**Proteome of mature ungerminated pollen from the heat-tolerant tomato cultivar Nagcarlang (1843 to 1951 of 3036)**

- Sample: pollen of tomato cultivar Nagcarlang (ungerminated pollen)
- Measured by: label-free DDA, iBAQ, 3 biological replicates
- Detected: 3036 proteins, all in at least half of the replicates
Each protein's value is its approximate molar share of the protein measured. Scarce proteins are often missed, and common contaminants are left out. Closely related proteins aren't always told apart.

1843. Solyc05g048860.3.1 DEAD-box ATP-dependent RNA helicase 8 (AHRD V3.3 *-* A0A2G3BT19_CAPCH) (A0A2G3BT19)	20 ppm
1844. Solyc02g078940.3.1 Oxidoreductase, zinc-binding dehydrogenase family protein (AHRD V3.3 *** A0A2U1PX72_ARTAN) (A0A2U1PX72) from Artemisia annua	20 ppm
1845. Solyc11g028070.2.1 Defensin-like protein (AHRD V3.3 *** A0A1U8HFN5_CAPAN) (A0A1U8HFN5) from Capsicum annuum	20 ppm
1846. Solyc08g079470.3.1 Glycine cleavage T-protein (AHRD V3.3 *** A0A200QAZ4_9MAGN) (BVC80_1827g11) from Macleaya cordata	20 ppm
1847. Solyc02g085480.5.1 DUF1195 domain-containing protein (AHRD V3.11 *** tr (CFOL_v3_13000) from Cephalotus follicularis	20 ppm
1848. Solyc09g092430.3.1 Selenium-binding protein (AHRD V3.3 *** A0A200Q5C9_9MAGN) (BVC80_261g19) from Macleaya cordata	20 ppm
1849. Solyc08g008530.1.1 Aldehyde-lyase domain (AHRD V3.3 *** A0A200QWC4_9MAGN) (BVC80_1819g79) from Macleaya cordata	20 ppm, seen in 2 of 3
1850. Solyc12g100120.2.1 Proline-tRNA ligase (DUF1680) (AHRD V3.3 *** Q9LXU4_ARATH) (At5g12950) from Arabidopsis thaliana	20 ppm
1851. Solyc01g028810.3.1 Beta chaperonin 60 (AHRD V3.3 *** Q0W9E2_SOLCO) (cbn60) from Solanum lycopersicum	20 ppm
1852. Solyc10g047630.2.1 N-carbamoylputrescine amidase (AHRD V3.3 *** A0A2I0VK42_9ASPA) (CPA) from Dendrobium catenatum	20 ppm
1853. Solyc06g062360.3.1 Syntaxin (AHRD V3.3 *** A0A2G3C7Q3_CAPCH) (A0A2G3C7Q3)	20 ppm
1854. Solyc12g019750.3.1 polypyrimidine tract-binding protein homolog 3 (AHRD V3.3 *** A0A2I4DWZ5_9ROSI) (LOC108984238) from Juglans regia	20 ppm
1855. Solyc04g010220.3.1 centrosomal protein of 135 kDa-like protein (AHRD V3.3 *** AT2G37370.3) (Solyc04g010220.3.1centrosomalproteinof13)	20 ppm
1856. Solyc04g015340.3.1 Carboxypeptidase (AHRD V3.3 *** A0A2G2VL35_CAPBA) (CQW23_25494) from Capsicum baccatum	20 ppm
1857. Solyc12g015870.2.1 Calcineurin B-like protein (AHRD V3.3 *** C3TRS0_MAIZE) (C3TRS0) from Zea mays	20 ppm
1858. Solyc08g061000.4.1 DEAD-box ATP-dependent RNA helicase 15 (AHRD V3.3 *** A0A2G2YWF8_CAPAN) (T459_21341) from Capsicum annuum	20 ppm
1859. Solyc02g069780.3.1 SIT4 phosphatase-associated family protein (AHRD V3.3 *** F4I6B2_ARATH) (At1g30470) from Arabidopsis thaliana	19 ppm
1860. Solyc02g091890.3.1 myb-like protein X (AHRD V3.3 *-* A0A2I4FW88_9ROSI) (LOC109002576) from Juglans regia	19 ppm
1861. Solyc03g117480.4.1 Pyrophosphate-energized vacuolar membrane proton pump (AHRD V3.3 *** A0A1U8FVU1_CAPAN) (T459_10595) from Capsicum annuum	19 ppm
1862. Solyc05g006950.4.1 conserved oligomeric Golgi complex subunit 7 (AHRD V3.3 *** A0A2I4E905_9ROSI) (LOC108987411) from Juglans regia	19 ppm
1863. Solyc12g007100.2.1 AAA-type ATPase family protein / ankyrin repeat family protein (AHRD V3.3 *** Q9C5C7_ARATH) (At3g24530) from Arabidopsis thaliana	19 ppm
1864. Solyc02g036450.3.1 RAB GTPase (AHRD V3.3 *** A0A0P0YPT5_MARPO) (MpRAB5) from Marchantia polymorpha	19 ppm
1865. Solyc09g011470.3.1 Plant/T7H20-70 protein (AHRD V3.3 *-* G7L5L0_MEDTR) (11408607) from Medicago truncatula	19 ppm
1866. Solyc03g098010.3.1 phosphate starvation inducible gene TPSI1 (Solyc03g098010.3.1phosphatestarvationind)	19 ppm
1867. Solyc04g049550.3.1 CDP-diacylglycerol--glycerol-3-phosphate 3-phosphatidyltransferase (AHRD V3.3 *** B6TWM7_MAIZE) (B6TWM7) from Zea mays	19 ppm
1868. Solyc04g025260.3.1 Endoplasmic reticulum metallopeptidase.1 (Solyc04g025260.3.1Endoplasmicreticulumme)	19 ppm
1869. Solyc07g056590.3.1 Polyadenylate-binding protein-interacting protein 9 (AHRD V3.3 *** A0A2G2WEN6_CAPBA) (A0A2G2WEN6) from Capsicum baccatum	19 ppm, seen in 2 of 3
1870. Solyc12g038630.2.1 BSD domain-containing protein (AHRD V3.3 *** A0A2U1LI52_ARTAN) (CTI12_AA451890) from Artemisia annua	19 ppm
1871. Solyc12g095790.2.1 UDP-galactose transporter 2 (AHRD V3.3 *** A0A1U8EY77_CAPAN) (T459_31074) from Capsicum annuum	19 ppm, seen in 2 of 3
1872. Solyc04g009600.3.1 TRAF-like superfamily protein (AHRD V3.3 *** AT3G11950.5) (Solyc04g009600.3.1TRAF-likesuperfamilypr)	19 ppm
1873. Solyc06g075540.3.1 HAD-superfamily hydrolase (AHRD V3.3 *** A0A200R642_9MAGN) (BVC80_1835g629) from Macleaya cordata	19 ppm
1874. Solyc06g009220.4.1 Isoamylase 3, chloroplastic (AHRD V3.3 *** A0A2G2Z288_CAPAN) (A0A2G2Z288) from Capsicum annuum	19 ppm
1875. Solyc11g039960.2.1 Peptidoglycan-binding LysM domain-containing protein (AHRD V3.3 *** A0A2U1KBL2_ARTAN) (CTI12_AA619510) from Artemisia annua	19 ppm
1876. Solyc06g048610.3.1 tRNA-binding domain (AHRD V3.3 *** A0A200Q6E8_9MAGN) (BVC80_1709g15) from Macleaya cordata	19 ppm
1877. Solyc02g063090.3.1 T-complex protein.1 (Solyc02g063090.3.1T-complexprotein.1)	19 ppm
1878. Solyc03g025410.4.1 NAD(P)-binding Rossmann-fold superfamily protein (AHRD V3.3 *** Q8H1Q6_ARATH) (At4g23420) from Arabidopsis thaliana	19 ppm
1879. Solyc10g006240.3.1 Pyridoxal phosphate homeostasis protein (AHRD V3.3 *** A0A2G2VR44_CAPBA) (CQW23_23148) from Capsicum baccatum	19 ppm
1880. Solyc01g087520.3.1 Ferredoxin-thioredoxin reductase, variable chain (AHRD V3.3 *** A0A2G2XSR5_CAPBA) (A0A2G2XSR5) from Capsicum baccatum	19 ppm
1881. Solyc03g005930.3.1 Cyclic phosphodiesterase (AHRD V3.3 *** A0A2G2ZL60_CAPAN) (T459_11165) from Capsicum annuum	19 ppm
1882. Solyc12g011430.4.1 Beta-lactamase-like (AHRD V3.11 *** tr (BVC80_8019g7) from Macleaya cordata	19 ppm, seen in 2 of 3
1883. Solyc02g032330.3.1 3beta-hydroxysteroid-dehydrogenase/decarboxylase isoform 3 (AHRD V3.3 *** HSDD3_ARATH) (Solyc02g032330.3.13beta-hydroxysteroid-d)	19 ppm
1884. Solyc04g072290.3.1 Exocyst complex component SEC6 (AHRD V3.3 *** A0A2G3CNC7_CAPCH) (A0A2G3CNC7)	19 ppm
1885. Solyc03g111580.3.1 Zinc finger transcription factor 27 (Solyc03g111580.3.1Zincfingertranscriptio)	19 ppm
1886. Solyc07g019670.4.1 Peroxisomal fatty acid beta-oxidation multifunctional protein (AHRD V3.3 *** B6SXV4_MAIZE) (B6SXV4) from Zea mays	19 ppm
1887. Solyc01g098380.4.1 4-hydroxy-tetrahydrodipicolinate reductase 1, chloroplastic-like (AHRD V3.3 *** A0A1U8FAN3_CAPAN) (Solyc01g098380.4.14-hydroxy-tetrahydrodi)	19 ppm
1888. Solyc02g081170.5.1 plastid-lipid-associated protein, chloroplastic-like (AHRD V3.11 *** tr (A0A2I4EU43) from Juglans regia	18 ppm
1889. Solyc02g076790.4.1 ARM repeat superfamily protein (AHRD V3.3 *** A0A2U1PUY4_ARTAN) (CTI12_AA110140) from Artemisia annua	18 ppm
1890. Solyc05g026080.4.1 glycine-rich protein (AHRD V3.3 *** AT4G32920.3) (Solyc05g026080.4.1glycine-richprotein(AH)	18 ppm
1891. Solyc08g065900.4.1 Vacuolar protein sorting-associated protein 32 (AHRD V3.3 *** A0A2U1MKD2_ARTAN) (A0A2U1MKD2) from Artemisia annua	18 ppm
1892. Solyc02g067180.3.1 cystathionine gamma synthase (Solyc02g067180.3.1cystathioninegammasynt)	18 ppm
1893. Solyc01g097450.3.1 PITH domain-containing protein (AHRD V3.3 *** A0A1U8E514_CAPAN) (T459_22192) from Capsicum annuum	18 ppm, seen in 2 of 3
1894. Solyc01g095120.3.1 Proline iminopeptidase (AHRD V3.3 *** A0A1J3I0I9_NOCCA) (LE_TR11633_c0_g1_i1_g.38204) from Noccaea caerulescens	18 ppm
1895. Solyc06g083830.4.1 Casein kinase I isoform epsilon (AHRD V3.3 *** A0A2G2WMU9_CAPBA) (CQW23_15716) from Capsicum baccatum	18 ppm
1896. Solyc01g112350.3.1 Brefeldin A-inhibited guanine nucleotide-exchange protein 4 (AHRD V3.3 *** A0A2G2XW39_CAPAN) (T459_34421) from Capsicum annuum	18 ppm
1897. Solyc12g011370.3.1 Cationic amino acid transporter (AHRD V3.3 *** A0A2K3LDF0_TRIPR) (L195_g032531) from Trifolium pratense	18 ppm
1898. Solyc02g093340.3.1 RNA-binding (RRM/RBD/RNP motifs) family protein (AHRD V3.3 *-* Q9FM47_ARATH) (HLP1) from Arabidopsis thaliana	18 ppm
1899. Solyc01g112230.4.1 Plant EC metallothionein-like protein (AHRD V3.3 *** A0A200PQZ1_9MAGN) (BVC80_9085g40) from Macleaya cordata	18 ppm
1900. Solyc03g113020.3.1 Vacuolar protein sorting-associated protein 29 (AHRD V3.3 *** A0A1U8FXR4_CAPAN) (T459_10155) from Capsicum annuum	18 ppm
1901. Solyc12g033130.2.1 Glycolipid transfer domain-containing protein 1-like (AHRD V3.3 *** A0A2K3L8U6_TRIPR) (L195_g030888) from Trifolium pratense	18 ppm
1902. Solyc10g005660.3.1 COP9 signalosome complex subunit 6a (AHRD V3.3 *** A0A1U8HM32_CAPAN) (T459_21075) from Capsicum annuum	18 ppm
1903. Solyc09g066100.3.1 Histone .1 (Solyc09g066100.3.1Histone.1)	18 ppm
1904. Solyc02g081140.3.1 plant UBX domain-containing protein 4 (AHRD V3.3 *** A0A2G3A9D5_CAPAN) (A0A2G3A9D5)	18 ppm
1905. Solyc06g005490.3.1 Triosephosphate isomerase (AHRD V3.3 *** A0A200R1E9_9MAGN) (BVC80_399g22) from Macleaya cordata	18 ppm
1906. Solyc08g063050.3.1 ATP-dependent zinc metalloprotease ftsh mitochondrial-like (AHRD V3.3 *** A0A2K3NMR1_TRIPR) (L195_g000743) from Trifolium pratense	18 ppm
1907. Solyc09g010970.5.1 Carbonic anhydrase (AHRD V3.11 *** tr (CQW23_21524) from Capsicum baccatum	18 ppm
1908. Solyc11g005060.2.1 NADH:ubiquinone oxidoreductase intermediate-associated protein 30 (AHRD V3.3 *** A0A2U1L3K2_ARTAN) (CTI12_AA533390) from Artemisia annua	18 ppm
1909. Solyc12g095820.3.1 thioredoxin-related transmembrane protein 2 (AHRD V3.3 *** A0A2I4GNN1_9ROSI) (LOC109009483) from Juglans regia	18 ppm
1910. Solyc01g008470.3.1 Translocation protein Sec62 (AHRD V3.3 *** A0A200QIN6_9MAGN) (BVC80_1173g8) from Macleaya cordata	18 ppm
1911. Solyc01g079490.2.1 Vacuolar protein sorting-associated protein 51-like protein (AHRD V3.3 *** A0A2S1CEW9_PRUYE) (A0A2S1CEW9) from Prunus yedoensis	18 ppm
1912. Solyc01g009180.4.1 5-methyltetrahydropteroyltriglutamate--homocysteine methyltransferase (AHRD V3.3 *** A0A2G3DF96_CAPCH) (A0A2G3DF96)	18 ppm
1913. Solyc04g071480.1.1 Plant/F1M20-13 protein (AHRD V3.3 *** G7IBZ7_MEDTR) (11415255) from Medicago truncatula	18 ppm
1914. Solyc12g017820.2.1 Golgi-to-ER traffic-like protein (AHRD V3.3 *** A0A1P8BH44_ARATH) (GET4) from Arabidopsis thaliana	18 ppm
1915. Solyc10g007720.4.1 Conserved oligomeric Golgi complex subunit 5 (AHRD V3.3 *** A0A200R154_9MAGN) (BVC80_8481g3) from Macleaya cordata	18 ppm
1916. Solyc03g059310.3.1 Transducin/WD40 repeat-like superfamily protein (AHRD V3.3 *** A0A2U1N2N2_ARTAN) (CTI12_AA238480) from Artemisia annua	18 ppm
1917. Solyc11g005620.1.1 Acetylglutamate kinase (AHRD V3.3 *** A0A1U8EW67_CAPAN) (T459_29624) from Capsicum annuum	18 ppm
1918. Solyc05g051840.1.1 Trafficking protein particle complex subunit 12-like protein (AHRD V3.3 *** A0A2K3MXS8_TRIPR) (L195_g018798) from Trifolium pratense	18 ppm
1919. Solyc05g052310.3.1 Alpha-soluble NSF attachment protein (AHRD V3.3 *** A0A1U8GZ48_CAPAN),Pfam:PF14938 (A0A1U8GZ48) from Capsicum annuum	18 ppm
1920. Solyc08g023470.3.1 geranyl pyrophosphate synthase (Solyc08g023470.3.1geranylpyrophosphatesy)	18 ppm
1921. Solyc04g064490.3.1 Hexosyltransferase (AHRD V3.3 *** A0A2G2WYI5_CAPBA) (CQW23_10054) from Capsicum baccatum	18 ppm
1922. Solyc09g015650.4.1 Non-green plastid inner envelope membrane protein (AHRD V3.3 *** B6T177_MAIZE) (B6T177) from Zea mays	18 ppm
1923. Solyc12g098930.3.1 Mitochondrial pyruvate dehydrogenase kinase (AHRD V3.3 *** E5GC37_CUCME) (E5GC37) from Cucumis melo	18 ppm
1924. Solyc06g053310.3.1 Hydroxyacylglutathione hydrolase (AHRD V3.3 *** A0A2K3PCZ5_TRIPR) (L195_g008640) from Trifolium pratense	18 ppm, seen in 2 of 3
1925. Solyc12g007200.2.1 Cyclin-dependent kinase F.1 (Solyc12g007200.2.1Cyclin-dependentkinase)	18 ppm
1926. Solyc01g108890.3.1 BAT2 domain protein (AHRD V3.3 *** AT2G15860.1) (Solyc01g108890.3.1BAT2domainprotein(AHRD)	18 ppm
1927. Solyc02g014380.3.1 protein odr-4 homolog (AHRD V3.3 *** A0A2I4GXT3_9ROSI) (LOC109011813) from Juglans regia	18 ppm
1928. Solyc11g008890.2.1 GDT1-like protein 3 (AHRD V3.3 *** A0A2G3B0H6_CAPCH) (A0A2G3B0H6)	18 ppm
1929. Solyc03g097020.4.1 ATPase family AAA domain-containing protein 3-like (AHRD V3.3 *** A0A2I4ECM7_9ROSI) (LOC108988361) from Juglans regia	18 ppm
1930. Solyc01g091850.3.1 Cc.1 (Solyc01g091850.3.1Cc.1)	17 ppm, seen in 2 of 3
1931. Solyc10g048030.2.1 MLP-like protein 43 (AHRD V3.3 *** A0A2U1KXS7_ARTAN) (CTI12_AA552160) from Artemisia annua	17 ppm, seen in 2 of 3
1932. Solyc01g110110.3.1 Cysteine protease (AHRD V3.3 *** Q9AUC5_IPOBA) (SPCP2) from Ipomoea batatas	17 ppm
1933. Solyc08g068210.3.1 Beta-adaptin-like protein (AHRD V3.3 *** A0A2G2XPW5_CAPBA) (CQW23_01897) from Capsicum baccatum	17 ppm
1934. Solyc07g040750.2.1 RNA helicase DEAD21 (Solyc07g040750.2.1RNAhelicaseDEAD21)	17 ppm
1935. Solyc10g050550.3.1 la-related protein 6C-like (AHRD V3.3 *** A0A1U7VYA7_NICSY) (LOC104223094) from Nicotiana sylvestris	17 ppm
1936. Solyc09g089880.3.1 Electron transfer flavoprotein beta-subunit (AHRD V3.3 *** B6TPR6_MAIZE) (LOC100284068) from Zea mays	17 ppm
1937. Solyc08g074410.5.1 Tryptophan--tRNA ligase, cytoplasmic (AHRD V3.11 *** tr (A0A1U8GS48) from Capsicum annuum	17 ppm
1938. Solyc05g052970.4.1 S-adenosyl-L-methionine-dependent methyltransferases superfamily protein (AHRD V3.3 *** A0A2U1PR33_ARTAN) (CTI12_AA123440) from Artemisia annua	17 ppm
1939. Solyc07g066270.5.1 6-phosphogluconolactonase (AHRD V3.11 *** tr (A6MD23) from Oryza brachyantha	17 ppm
1940. Solyc01g108230.3.1 LA.1 (Solyc01g108230.3.1LA.1)	17 ppm
1941. Solyc06g074840.3.1 Vacuolar sorting-associated protein 24-like (AHRD V3.3 *** A0A2K3P7F2_TRIPR) (L195_g007817) from Trifolium pratense	17 ppm, seen in 2 of 3
1942. Solyc06g060910.2.1 Glycerol-3-phosphate transporter 4-like protein (AHRD V3.3 *** A0A2K3PKE8_TRIPR) (L195_g012453) from Trifolium pratense	17 ppm
1943. Solyc04g050510.3.1 Translational activator GCN1-like protein (AHRD V3.3 *** A0A2K3NKW4_TRIPR) (L195_g000082) from Trifolium pratense	17 ppm
1944. Solyc12g018990.2.1 Inosine-uridine preferring nucleoside hydrolase family protein, expressed (AHRD V3.3 *** Q84MH2_ORYSJ) (Q84MH2) from Oryza sativa	17 ppm, seen in 2 of 3
1945. Solyc05g047600.5.1 Non-specific serine/threonine protein kinase (AHRD V3.11 *** tr (CFOL_v3_10892) from Cephalotus follicularis	17 ppm
1946. Solyc09g007070.1.1 Complex.1 (Solyc09g007070.1.1Complex.1)	17 ppm, seen in 2 of 3
1947. Solyc02g084210.1.1 GDP-mannose 4,6-dehydratase (AHRD V3.3 *** A0A2G3CZP5_CAPCH) (Solyc02g084210.1.1GDP-mannose4)	17 ppm
1948. Solyc01g107750.3.1 phosphatidylinositol 3,4,5-trisphosphate 3-phosphatase and protein-tyrosine-phosphatase PTEN2A-like (AHRD V3.3 *** A0A2I4FJ12_9ROSI) (A0A2I4FJ12) from Juglans regia	17 ppm
1949. Solyc09g007130.3.1 3-methyl-2-oxobutanoate hydroxymethyltransferase (AHRD V3.3 *** A0A1U8EKI6_CAPAN) (T459_28446) from Capsicum annuum	17 ppm, seen in 2 of 3
1950. Solyc09g074230.4.1 SlSFP7 (Solyc09g074230.4.1SlSFP7)	17 ppm
1951. Solyc11g072090.2.1 translation initiation factor eIF-2B subunit gamma (AHRD V3.3 *** A0A2I4FN69_9ROSI) (LOC109000613) from Juglans regia	17 ppm